**cid14 (Poly(A) RNA polymerase cid14), Schizosaccharomyces pombe [Q9UTN3]**

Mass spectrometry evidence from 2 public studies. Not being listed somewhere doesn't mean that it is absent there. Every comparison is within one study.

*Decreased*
Schizosaccharomyces pombe whole-cell lysates; phosphate-free medium for 4 h vs before starvation: 1.4×
Schizosaccharomyces pombe whole-cell lysates; phosphate-free medium for 8 h vs before starvation: 1.8×
Schizosaccharomyces pombe whole-cell lysates; phosphate-free medium for 12 h vs before starvation: 1.8×
Schizosaccharomyces pombe whole-cell lysates; phosphate-free medium for 24 h vs before starvation: 1.9×
culture medium of Schizosaccharomyces pombe cells grown in defined synthetic medium for 12 h; phosphate starvation for 12 h vs phosphate-replete medium: 2.2× (n=3)